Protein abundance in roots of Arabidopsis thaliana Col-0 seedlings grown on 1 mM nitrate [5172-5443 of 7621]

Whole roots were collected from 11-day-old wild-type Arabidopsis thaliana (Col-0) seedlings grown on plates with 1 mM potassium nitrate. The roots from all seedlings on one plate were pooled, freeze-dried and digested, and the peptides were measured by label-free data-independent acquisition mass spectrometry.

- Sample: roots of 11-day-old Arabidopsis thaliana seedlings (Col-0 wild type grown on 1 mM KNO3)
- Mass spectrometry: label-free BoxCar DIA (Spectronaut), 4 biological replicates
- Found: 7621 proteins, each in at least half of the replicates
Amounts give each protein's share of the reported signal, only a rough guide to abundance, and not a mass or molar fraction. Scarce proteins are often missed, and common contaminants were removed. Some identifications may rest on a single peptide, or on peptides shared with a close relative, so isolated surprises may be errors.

rank	gene	accession	name	abundance (ppm)	detected_in
5172	ESP1	Q5IBC5	Separase	12	4/4
5173	HUB1	Q8RXD6	E3 ubiquitin-protein ligase BRE1-like 1	12	3/4
5174	UPF3	Q9FVW4	Regulator of nonsense transcripts UPF3	12	4/4
5175	At2g44430	AT2G44430	DNA-binding bromodomain-containing protein	12	4/4
5176	At1g77700	AT1G77700	Pathogenesis-related thaumatin superfamily protein	12	4/4
5177	RTNLB9	Q9LJQ5	Reticulon-like protein B9	12	4/4
5178	DGK5	Q9C5E5	Diacylglycerol kinase 5	12	4/4
5179	CPK28	Q9FKW4	Calcium-dependent protein kinase 28	12	4/4
5180	At4g11790	AT4G11790	Pleckstrin homology (PH) domain superfamily protein	12	4/4
5181	GCP2	Q9C5H9	Gamma-tubulin complex component 2	12	4/4
5182	At3g05150	Q0WQ63	Sugar transporter ERD6-like 8	12	4/4
5183	At5g15810	Q9LFU5	tRNA (guanine(26)-N(2))-dimethyltransferase 1	12	4/4
5184	FPP6	Q9C698	Filament-like plant protein 6	12	4/4
5185	OPR3	Q9FUP0	12-oxophytodienoate reductase 3	12	4/4
5186	PHR1	Q94CL7	Protein PHOSPHATE STARVATION RESPONSE 1	12	4/4
5187	AT3G26780	AT3G26780	Phosphoglycerate mutase family protein	12	4/4
5188	At5g12260	AT5G12260	transferring glycosyl group transferase	12	4/4
5189	GAUT11	Q949Q1	Hexosyltransferase GAUT11	12	4/4
5190	AUG6	Q94BP7	AUGMIN subunit 6	12	4/4
5191	AT5G50310	AT5G50310	Galactose oxidase/kelch repeat superfamily protein	12	4/4
5192	At2g40600	AT2G40600	appr-1-p processing enzyme family protein	12	4/4
5193	At4g36030	AT4G36030	armadillo repeat only 3	12	2/4
5194	AMC6	O64519	Metacaspase-6	12	4/4
5195	NET4A	F4KEW8	Protein NETWORKED 4A	12	3/4
5196	At1g51730	AT1G51730	Ubiquitin-conjugating enzyme family protein	12	4/4
5197	MAP1A	Q9SLN5	Methionine aminopeptidase 1A	12	4/4
5198	WDL5	Q94C48	Protein WVD2-like 5	12	4/4
5199	CRK19	Q8GWJ7	Cysteine-rich receptor-like protein kinase 19	12	4/4
5200	KIN7A	Q8S905	Kinesin-like protein KIN-7A	12	4/4
5201	At3g21400	AT3G21400	dynein beta chain%2C ciliary protein	12	4/4
5202	AHK3	Q9C5U1	Histidine kinase 3	12	4/4
5203	BAM2	O65258	Beta-amylase 2, chloroplastic	12	4/4
5204	CPK8	Q42438	Calcium-dependent protein kinase 8	12	4/4
5205	CYSD1	Q9S6Z7	Bifunctional L-3-cyanoalanine synthase/cysteine synthase D1	12	4/4
5206	SOL1	Q9M9H7	Carboxypeptidase SOL1	12	4/4
5207	HAB1	Q9CAJ0	Protein phosphatase 2C 16	12	4/4
5208	TDX	Q8VWG7	TPR repeat-containing thioredoxin TDX	12	4/4
5209	At5g66950	AT5G66950	Pyridoxal phosphate (PLP)-dependent transferases superfamily protein	12	4/4
5210	At5g22020	AT5G22020	Calcium-dependent phosphotriesterase superfamily protein	12	4/4
5211	NET1B	F4JIF4	Protein NETWORKED 1B	12	4/4
5212	At4g29490	AT4G29490	Metallopeptidase M24 family protein	12	4/4
5213	At5g53310	AT5G53310	myosin heavy chain-like protein	12	4/4
5214	At3g60340	AT3G60340	alpha/beta-Hydrolases superfamily protein	12	4/4
5215	At1g13690	AT1G13690	(thale cress) hypothetical protein	12	4/4
5216	AGDP1	Q500V5	Protein AGENET DOMAIN (AGD)-CONTAINING P1	12	2/4
5217	RBP45A	Q9FPJ8	Polyadenylate-binding protein RBP45A	12	4/4
5218	AT3G01740	AT3G01740	Mitochondrial ribosomal protein L37	12	4/4
5219	RDR2	O82504	RNA-dependent RNA polymerase 2	12	4/4
5220	RUS6	Q93YU2	Protein root UVB sensitive 6	12	4/4
5221	FTSH11	Q9FGM0	ATP-dependent zinc metalloprotease FTSH 11, chloroplastic/mitochondrial	12	4/4
5222	UBA2C	Q9LKA4	UBP1-associated protein 2C	12	4/4
5223	S-ACP-DES2	Q9M881	Stearoyl-[acyl-carrier-protein] 9-desaturase 2, chloroplastic	12	4/4
5224	At3g56120	Q93YU6	tRNA (guanine(37)-N(1))-methyltransferase 1	12	4/4
5225	COG5	Q9C9V9	Conserved oligomeric Golgi complex subunit 5	12	4/4
5226	At1g29370	AT1G29370	RNA polymerase II degradation factor-like protein (DUF1296)	12	4/4
5227	RECQL5	Q0WVW7	ATP-dependent DNA helicase Q-like 5	12	4/4
5228	PP2A15	Q9LF92	F-box protein PP2-A15	12	4/4
5229	MYC3	Q9FIP9	Transcription factor MYC3	12	4/4
5230	At5g28220	AT5G28220	Protein prenylyltransferase superfamily protein	12	4/4
5231	At1g64390	Q42059	Endoglucanase 6	12	4/4
5232	PCBER1	Q9T030	Phenylcoumaran benzylic ether reductase 1	12	4/4
5233	ASR3	Q8VZ20	Trihelix transcription factor ASR3	12	3/4
5234	At5g48335	AT5G48335	At5g48335	12	4/4
5235	SCPL3	Q9CAU1	Serine carboxypeptidase-like 3	12	4/4
5236	NIP1-1	Q8VZW1	Aquaporin NIP1-1	12	4/4
5237	At5g35680	AT5G35680	Nucleic acid-binding%2C OB-fold-like protein	12	4/4
5238	PDF2.2	Q39182	Defensin-like protein 2	12	4/4
5239	AT2G41930	AT2G41930	Protein kinase superfamily protein	12	4/4
5240	At5g61250	Q8L608	Heparanase-like protein 2	12	4/4
5241	SMP2	O23174	Pre-mRNA-splicing factor SLU7-B	12	4/4
5242	At3g20650	Q9LHQ7	mRNA cap guanine-N(7) methyltransferase 1	12	4/4
5243	At4g13730	AT4G13730	Ypt/Rab-GAP domain of gyp1p superfamily protein	12	4/4
5244	SF1	Q9LU44	Splicing factor-like protein 1	12	3/4
5245	At3g44820	Q9FYC8	BTB/POZ domain-containing protein At3g44820	12	4/4
5246	VPS60-2	Q9FMC5	Vacuolar protein sorting-associated protein 60.2	12	4/4
5247	At4g02480	AT4G02480	AAA-type ATPase family protein	12	4/4
5248	AT4G38810	AT4G38810	Calcium-binding EF-hand family protein	12	4/4
5249	At5g51880	AT5G51880	2-oxoglutarate (2OG) and Fe(II)-dependent oxygenase superfamily protein	12	4/4
5250	At5g60530	AT5G60530	late embryogenesis abundant protein-related / LEA protein-like protein	12	4/4
5251	GCP4	Q9M350	Gamma-tubulin complex component 4	12	4/4
5252	At1g25420	AT1G25420	Regulator of Vps4 activity in the MVB pathway protein	12	4/4
5253	PRMT10	Q9MAT5	Protein arginine N-methyltransferase PRMT10	12	4/4
5254	At4g03370	AT4G03370	Ubiquitin family protein	12	4/4
5255	At1g65560	AT1G65560	Zinc-binding dehydrogenase family protein	12	3/4
5256	At1g13490	AT1G13490	F13B4.1 protein	12	4/4
5257	MEBL	Q8LPT3	Membrane protein of ER body-like protein	12	4/4
5258	At2g46780	AT2G46780	RNA-binding (RRM/RBD/RNP motifs) family protein	12	4/4
5259	RPA2A	Q9ZQ19	Replication protein A 32 kDa subunit A	12	4/4
5260	PES1	Q9ZVN2	Phytyl ester synthase 1, chloroplastic	12	4/4
5261	At5g18490	AT5G18490	vacuolar sorting-associated protein (DUF946)	12	4/4
5262	L2HGDH	Q9LES4	L-2-hydroxyglutarate dehydrogenase, mitochondrial	12	4/4
5263	EXL2	Q9FE06	Protein EXORDIUM-like 2	11	4/4
5264	SAC3B	F4JAU2	SAC3 family protein B	11	4/4
5265	At4g27450	AT4G27450	aluminum induced protein with YGL and LRDR motifs	11	4/4
5266	At1g80480	AT1G80480	plastid transcriptionally active 17	11	4/4
5267	At5g64030	Q8L7V3	Probable methyltransferase PMT26	11	4/4
5268	RPL39B	Q8L8W6	Large ribosomal subunit protein eL39y	11	4/4
5269	CCR4-6	Q8VYU4	Carbon catabolite repressor protein 4 homolog 6	11	4/4
5270	RLF	Q9LXD1	Cytochrome b5 domain-containing protein RLF	11	4/4
5271	FLS1	Q96330	Flavonol synthase/flavanone 3-hydroxylase	11	4/4
5272	TFCE	Q8GRL7	Tubulin-folding cofactor E	11	4/4
5273	At1g80930	AT1G80930	MIF4G domain-containing protein / MA3 domain-containing protein	11	4/4
5274	At2g38180	O80443	GDSL esterase/lipase At2g38180	11	4/4
5275	SRK2F	Q9SMQ4	Serine/threonine-protein kinase SRK2F	11	4/4
5276	KEA1	Q9ZTZ7	K(+) efflux antiporter 1, chloroplastic	11	3/4
5277	At1g53625	AT1G53625	Uncharacterized protein	11	4/4
5278	RFS2	Q94A08	Probable galactinol--sucrose galactosyltransferase 2	11	4/4
5279	COBL9	Q9FJ13	COBRA-like protein 9	11	4/4
5280	At1g27435	AT1G27435	Uncharacterized protein	11	4/4
5281	DDB2	Q6NQ88	Protein DAMAGED DNA-BINDING 2	11	4/4
5282	At2g15240	AT2G15240	UNC-50 family protein	11	4/4
5283	At4g20820	Q9SVG5	Berberine bridge enzyme-like 18	11	4/4
5284	IRX14	Q8L707	Beta-1,4-xylosyltransferase IRX14	11	4/4
5285	WAKL17	Q9M092	Wall-associated receptor kinase-like 17	11	4/4
5286	rbcL	O03042	Ribulose bisphosphate carboxylase large chain	11	4/4
5287	PBL1	Q8H186	Probable serine/threonine-protein kinase PBL1	11	4/4
5288	At3g26360	AT3G26360	Ribosomal protein S21 family protein	11	4/4
5289	AT5G64670	AT5G64670	Ribosomal protein L18e/L15 superfamily protein	11	4/4
5290	RABE1D	Q9LZD4	Ras-related protein RABE1d	11	4/4
5291	ORP3B	Q9SR33	Oxysterol-binding protein-related protein 3B	11	4/4
5292	CHR10	F4IV45	Probable helicase CHR10	11	4/4
5293	CYS4	Q84WT8	Cysteine proteinase inhibitor 4	11	4/4
5294	NRPE1	Q5D869	DNA-directed RNA polymerase V subunit 1	11	4/4
5295	RD19C	Q9SUL1	Probable cysteine protease RD19C	11	4/4
5296	ML1	Q8W4I9	Protein MEI2-like 1	11	4/4
5297	TBL12	Q9FGE9	Protein trichome birefringence-like 12	11	4/4
5298	At4g33300	Q9SZA7	Probable disease resistance protein At4g33300	11	4/4
5299	POL2A	F4HW04	DNA polymerase epsilon catalytic subunit A	11	4/4
5300	DBR1	Q94K01	Lariat debranching enzyme	11	4/4
5301	PEX1	Q9FNP1	Peroxisomal ATPase PEX1	11	4/4
5302	DRT100	Q00874	DNA damage-repair/toleration protein DRT100	11	3/4
5303	FLC	Q9S7Q7	MADS-box protein FLOWERING LOCUS C	11	4/4
5304	CAMTA6	Q9LSP8	Calmodulin-binding transcription activator 6	11	4/4
5305	At5g40670	P57758	Cystinosin homolog	11	4/4
5306	APK1	Q43295	Adenylyl-sulfate kinase 1, chloroplastic	11	4/4
5307	SFR2	Q93Y07	Galactolipid galactosyltransferase SFR2, chloroplastic	11	4/4
5308	IPCS1	Q9M325	Phosphatidylinositol:ceramide inositolphosphotransferase 1	11	4/4
5309	LECRK17	Q9LSS0	L-type lectin-domain containing receptor kinase I.7	11	4/4
5310	RABA1G	Q9LK99	Ras-related protein RABA1g	11	4/4
5311	PAP27	Q5MAU8	Probable inactive purple acid phosphatase 27	11	4/4
5312	ELP1	Q9FNA4	Elongator complex protein 1	11	4/4
5313	At2g18110	Q9SI20	Elongation factor 1-delta 2	11	4/4
5314	At3g50910	AT3G50910	netrin receptor DCC	11	4/4
5315	At1g13000	AT1G13000	transmembrane protein%2C putative (DUF707)	11	4/4
5316	At4g24920	AT4G24920	secE/sec61-gamma protein transport protein	11	4/4
5317	TOM1	Q9FEG2	Tobamovirus multiplication protein 1	11	4/4
5318	FEY	F4JJR8	Dehydrogenase/reductase SDR family member FEY	11	4/4
5319	At1g71850	AT1G71850	Ubiquitin carboxyl-terminal hydrolase family protein	11	4/4
5320	At2g44760	AT2G44760	dihydroorotate dehydrogenase (DUF3598)	11	4/4
5321	URH1	Q9SJM7	Uridine nucleosidase 1	11	4/4
5322	CAMTA5	O23463	Calmodulin-binding transcription activator 5	11	4/4
5323	MYOB2	Q9CAC4	Myosin-binding protein 2	11	4/4
5324	MED18	Q9SJZ6	Mediator of RNA polymerase II transcription subunit 18	11	4/4
5325	At4g33760	F4JJT9	Aspartate--tRNA ligase, chloroplastic/mitochondrial	11	4/4
5326	PUX8	F4JPR7	Plant UBX domain-containing protein 8	11	4/4
5327	At1g67950	AT1G67950	RNA-binding (RRM/RBD/RNP motifs) family protein	11	4/4
5328	A70	F4K956	Pathogen-associated molecular patterns-induced protein A70	11	4/4
5329	At3g49400	AT3G49400	Transducin/WD40 repeat-like superfamily protein	11	4/4
5330	DTX47	Q945F0	Protein DETOXIFICATION 47, chloroplastic	11	4/4
5331	RH10	Q8GY84	DEAD-box ATP-dependent RNA helicase 10	11	4/4
5332	AXR1	P42744	NEDD8-activating enzyme E1 regulatory subunit AXR1	11	4/4
5333	At1g67325	Q8GZ43	RanBP2-type zinc finger protein At1g67325	11	4/4
5334	ACR3	O49285	ACT domain-containing protein ACR3	11	4/4
5335	SRF7	Q9LUL4	Protein STRUBBELIG-RECEPTOR FAMILY 7	11	4/4
5336	At1g45150	AT1G45150	alpha-1%2C6-mannosyl-glycoprotein 2-beta-N-acetylglucosaminyltransferase	11	4/4
5337	PUP18	Q9C508	Probable purine permease 18	11	4/4
5338	ASY2	F4JTJ9	Meiosis-specific protein ASY2	11	4/4
5339	MSRB5	Q9ZS91	Peptide methionine sulfoxide reductase B5	11	4/4
5340	MBD13	Q9LTJ8	Methyl-CpG-binding domain-containing protein 13	11	4/4
5341	At1g74640	AT1G74640	alpha/beta-Hydrolases superfamily protein	11	4/4
5342	At4g22000	AT4G22000	tyrosine sulfotransferase-like protein	11	4/4
5343	At4g15010	AT4G15010	Mitochondrial substrate carrier family protein	11	4/4
5344	At3g01800	AT3G01800	Ribosome recycling factor	11	4/4
5345	At4g01700	AT4G01700	Chitinase family protein	11	4/4
5346	AHL19	Q9SR17	AT-hook motif nuclear-localized protein 19	11	4/4
5347	REF6	Q9STM3	Lysine-specific demethylase REF6	11	4/4
5348	At1g09390	O80522	GDSL esterase/lipase At1g09390	11	4/4
5349	At5g11240	AT5G11240	transducin family protein / WD-40 repeat family protein	11	4/4
5350	At4g32930	AT4G32930	Uncharacterized protein	11	4/4
5351	PER71	Q43387	Peroxidase 71	11	4/4
5352	UCRY	Q94K78	Cytochrome b-c1 complex subunit 10, mitochondrial	11	4/4
5353	TMK1	P43298	Receptor protein kinase TMK1	11	4/4
5354	ISA1	O04196	Isoamylase 1, chloroplastic	11	4/4
5355	TPS9	Q9LRA7	Probable alpha,alpha-trehalose-phosphate synthase [UDP-forming] 9	11	4/4
5356	PME36	Q84R10	Probable pectinesterase/pectinesterase inhibitor 36	11	4/4
5357	COBL7	Q8GZ17	COBRA-like protein 7	11	4/4
5358	CML14	Q8VZ50	Probable calcium-binding protein CML14	11	3/4
5359	SCPL4	Q9CAU4	Serine carboxypeptidase-like 4	11	4/4
5360	ERD2A	P35402	ER lumen protein-retaining receptor A	11	4/4
5361	MAIN	Q9LMT7	Protein MAINTENANCE OF MERISTEMS	11	4/4
5362	NRPB11	Q38859	DNA-directed RNA polymerases II, IV and V subunit 11	11	4/4
5363	At3g50130	AT3G50130	transmembrane protein%2C putative (DUF247)	11	4/4
5364	BLH4	Q94KL5	BEL1-like homeodomain protein 4	11	4/4
5365	STY17	Q8RWL6	Serine/threonine-protein kinase STY17	11	4/4
5366	CYTB5-B	O48845	Cytochrome b5 isoform B	11	4/4
5367	NAP1;3	Q94K07	Nucleosome assembly protein 1;3	11	4/4
5368	XGD1	Q94AA9	Xylogalacturonan beta-1,3-xylosyltransferase	11	4/4
5369	At1g64600	AT1G64600	copper ion binding / methyltransferase	11	4/4
5370	At2g47850	Q84W91	Zinc finger CCCH domain-containing protein 32	11	4/4
5371	TET8	Q8S8Q6	Tetraspanin-8	11	4/4
5372	At5g11330	AT5G11330	FAD/NAD(P)-binding oxidoreductase family protein	11	4/4
5373	VAL1	Q8W4L5	B3 domain-containing transcription repressor VAL1	11	4/4
5374	CML22	Q9LRN6	Probable calcium-binding protein CML22	11	4/4
5375	CPA	Q8VYF5	N-carbamoylputrescine amidase	11	4/4
5376	At5g19485	AT5G19485	transferases/nucleotidyltransferase	11	4/4
5377	SCL30	Q8L3X8	Serine/arginine-rich SC35-like splicing factor SCL30	11	4/4
5378	At3g17300	AT3G17300	COMPLEX 1 LYR-like protein	11	4/4
5379	AT3G53320	AT3G53320	mediator of RNA polymerase II transcription subunit-like protein	11	4/4
5380	CYFBP	Q9MA79	Fructose-1,6-bisphosphatase, cytosolic	11	4/4
5381	DAPB3	Q9FJ82	Dihydrodipicolinate reductase-like protein CRR1, chloroplastic	11	2/4
5382	BGAL15	Q9C6W4	Beta-galactosidase 15	11	4/4
5383	PAT1H2	Q94C98	Protein PAT1 homolog 2	11	4/4
5384	AHB1	O24520	Anaerobic nitrite reductase AHB1	11	3/4
5385	LRK10L-1.4	F4HQ17	LEAF RUST 10 DISEASE-RESISTANCE LOCUS RECEPTOR-LIKE PROTEIN KINASE-like 1.4	11	4/4
5386	RPS13	Q9CA19	Small ribosomal subunit protein uS13m	11	4/4
5387	TRM9	Q94A09	tRNA (carboxymethyluridine(34)-5-O)-methyltransferase	11	4/4
5388	At3g15800	AT3G15800	Glycosyl hydrolase superfamily protein	11	4/4
5389	AAE11	Q9C8D4	Butyrate--CoA ligase AAE11, peroxisomal	11	4/4
5390	ALAAT2	Q9LDV4	Alanine aminotransferase 2, mitochondrial	11	3/4
5391	NUP50A	Q9C829	Nuclear pore complex protein NUP50A	11	4/4
5392	MCTP6	Q9SKA3	Multiple C2 domain and transmembrane region protein 6	11	4/4
5393	ABC1	Q9SBB2	Protein ABC transporter 1, mitochondrial	11	4/4
5394	AT1G19140	AT1G19140	ubiquinone biosynthesis COQ9-like protein	10	4/4
5395	RNL	Q0WL81	tRNA ligase 1	10	3/4
5396	At4g05150	AT4G05150	Octicosapeptide/Phox/Bem1p family protein	10	4/4
5397	AT3G46430	AT3G46430	ATP synthase	10	4/4
5398	At2g31740	AT2G31740	S-adenosyl-L-methionine-dependent methyltransferases superfamily protein	10	4/4
5399	At3g08840	AT3G08840	D-alanine-D-alanine ligase family	10	4/4
5400	NUP214	F4I1T7	Nuclear pore complex protein NUP214	10	4/4
5401	At4g25870	AT4G25870	Core-2/I-branching beta-1%2C6-N-acetylglucosaminyltransferase family protein	10	4/4
5402	At5g06830	Q9FG23	CDK5RAP3 protein homolog	10	4/4
5403	KIN12C	Q27IK7	Kinesin-like protein KIN-12C	10	4/4
5404	At3g05100	AT3G05100	S-adenosyl-L-methionine-dependent methyltransferases superfamily protein	10	4/4
5405	At5g11340	AT5G11340	Acyl-CoA N-acyltransferases (NAT) superfamily protein	10	4/4
5406	At3g08680	Q9C9Y8	Probable inactive receptor kinase At3g08680	10	4/4
5407	ATRX	F4HW51	Protein CHROMATIN REMODELING 20	10	4/4
5408	AT1G78880	AT1G78880	Ubiquitin-specific protease family C19-related protein	10	4/4
5409	At1g17130	AT1G17130	coiled-coil protein (DUF572)	10	4/4
5410	CPK5	Q38871	Calcium-dependent protein kinase 5	10	4/4
5411	At4g31350	AT4G31350	Core-2/I-branching beta-1%2C6-N-acetylglucosaminyltransferase family protein	10	4/4
5412	At2g26370	AT2G26370	MD-2-related lipid recognition domain-containing protein	10	4/4
5413	SYD	F4IHS2	Chromatin structure-remodeling complex protein SYD	10	4/4
5414	CKL13	Q5XF24	Casein kinase 1-like protein 13	10	4/4
5415	UUAT1	Q9FYE5	UDP-URONIC ACID TRANSPORTER 1	10	4/4
5416	TTM1	Q9C9B9	Inorganic pyrophosphatase TTM1	10	4/4
5417	TIP4-1	O82316	Aquaporin TIP4-1	10	4/4
5418	UMK1	Q8VY84	Probable UMP-CMP kinase 1	10	4/4
5419	At5g05570	AT5G05570	transducin family protein / WD-40 repeat family protein	10	4/4
5420	SPA3	Q9LJR3	Protein SPA1-RELATED 3	10	4/4
5421	At4g32050	AT4G32050	neurochondrin family protein	10	4/4
5422	At2g46100	AT2G46100	Nuclear transport factor 2 (NTF2) family protein	10	4/4
5423	AT4G39960	AT4G39960	Molecular chaperone Hsp40/DnaJ family protein	10	4/4
5424	RCF3	Q8W4B1	RNA-binding KH domain-containing protein RCF3	10	4/4
5425	At3g50520	Q9SCS3	Phosphoglycerate mutase-like protein 4	10	4/4
5426	NDT2	Q8RWA5	Nicotinamide adenine dinucleotide transporter 2, mitochondrial	10	4/4
5427	AT5G53110	AT5G53110	RING/U-box superfamily protein	10	4/4
5428	CEP3	Q9STL5	KDEL-tailed cysteine endopeptidase CEP3	10	4/4
5429	CHLH	Q9FNB0	Magnesium-chelatase subunit ChlH, chloroplastic	10	4/4
5430	FRS12	Q3E7I5	Protein FAR1-RELATED SEQUENCE 12	10	4/4
5431	At5g05990	AT5G05990	Mitochondrial glycoprotein family protein	10	4/4
5432	At1g15480	Q9XI21	Pentatricopeptide repeat-containing protein At1g15480, mitochondrial	10	4/4
5433	NUDT26	Q9CAF2	Nudix hydrolase 26, chloroplastic	10	4/4
5434	CDKB2-1	Q8LF80	Cyclin-dependent kinase B2-1	10	4/4
5435	At4g00560	AT4G00560	NAD(P)-binding Rossmann-fold superfamily protein	10	4/4
5436	WDL3	Q84WL6	Protein WVD2-like 3	10	4/4
5437	REP	Q8LLD4	Rab escort protein 1	10	4/4
5438	At3g21540	AT3G21540	transducin family protein / WD-40 repeat family protein	10	4/4
5439	CPK1	Q06850	Calcium-dependent protein kinase 1	10	4/4
5440	DTX29	Q38956	Protein DETOXIFICATION 29	10	4/4
5441	At2g44230	AT2G44230	At2g44230/F4I1.4	10	2/4
5442	At5g35180	AT5G35180	ENHANCED DISEASE RESISTANCE protein (DUF1336)	10	4/4
5443	At1g73460	AT1G73460	Protein kinase superfamily protein	10	4/4